Title: Zymomonas mobilis Alpha/beta hydrolase fold protein (ZMO1406)

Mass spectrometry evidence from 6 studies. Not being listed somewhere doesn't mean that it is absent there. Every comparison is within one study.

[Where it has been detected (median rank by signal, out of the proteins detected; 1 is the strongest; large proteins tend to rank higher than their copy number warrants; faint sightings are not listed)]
- cultured cells | rank 820 of 1500 (6 studies, 390 to 1100)

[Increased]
- cellobiose-adapted growth vs glucose growth — cell pellets of Zymomonas mobilis ZM4 expressing Caulobacter crescentus glycosyl hydrolase GH3 — 1.9× (n=3)
- 6 h vs first sample during ammonium-limited shift to N2 fixation — anaerobic minimal-medium cultures of Zymomonas mobilis ZM4 grown on glucose — 2× (n=3)

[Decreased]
- 100% hydrolysate vs minimal medium — Zymomonas mobilis ZM4 cultures grown anaerobically — 1.8× (n=3)